**Cardiac mitochondrial proteins in mice with heart failure after transverse aortic constriction versus sham**

Transverse aortic constriction narrows the aorta surgically, imposing pressure overload on the left ventricle; this leads to hypertrophy and eventually heart failure. Sham-operated mice undergo the surgery without the constriction. Mitochondria were isolated from the hearts of both groups and their proteins compared by label-free mass spectrometry.

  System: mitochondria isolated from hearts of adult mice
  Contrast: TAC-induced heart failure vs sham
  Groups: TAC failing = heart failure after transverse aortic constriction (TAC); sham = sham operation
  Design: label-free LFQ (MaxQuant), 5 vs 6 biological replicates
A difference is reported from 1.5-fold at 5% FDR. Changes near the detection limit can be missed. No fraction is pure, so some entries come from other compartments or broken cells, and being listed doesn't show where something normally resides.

Of 606 proteins tested, 9 were higher and 4 lower in “TAC failing” than in “sham”.

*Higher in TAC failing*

| gene | fold | q |
| --- | --- | --- |
| Nppa | 4.3-fold | 0.02 |
| Slmap | 3-fold | 0.0002 |
| Bdh1 | 1.9-fold | 0.002 |
| Cyb5r3 | 1.7-fold | 0.009 |
| Rac1/Rac2/Rac3 | 1.7-fold | 0.001 |
| Hk1 | 1.6-fold | 0.0003 |
| Acot9/Acot10 | 1.5-fold | 0.0006 |
| Cox7a2 | 1.5-fold | 0.03 |

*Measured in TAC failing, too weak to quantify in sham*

| gene | replicates detected |
| --- | --- |
| Myh7 | 4/5 |

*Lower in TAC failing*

| gene | fold | q |
| --- | --- | --- |
| Acad11 | 1.7-fold | 0.02 |
| Ttn | 1.6-fold | 0.04 |
| Acaa2 | 1.5-fold | 6e-05 |
| Dglucy | 1.5-fold | 0.0003 |

Atrial natriuretic peptide (Nppa) rises and beta-myosin heavy chain (Myh7) is detected only in the failing hearts, both classic markers of the fetal gene program reactivated in pathological hypertrophy. D-beta-hydroxybutyrate dehydrogenase (Bdh1) and hexokinase-1 also rise, consistent with the shift toward ketone and glucose use described in failing hearts. Non-mitochondrial proteins such as Nppa and Myh7 are carried over into crude mitochondrial preparations from tissue.